# Sus scrofa LGI1 Leucine-rich glioma-inactivated protein 1 [A0A8D0X5U1]

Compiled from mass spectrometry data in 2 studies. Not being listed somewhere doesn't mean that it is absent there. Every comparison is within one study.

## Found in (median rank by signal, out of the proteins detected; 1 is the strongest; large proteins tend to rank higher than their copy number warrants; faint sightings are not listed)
* caudate nucleus	#780 of 5100 (1 study)
* pituitary gland	#1400 of 6400 (1 study)
* cerebral cortex	#1300 of 4600 (1 study)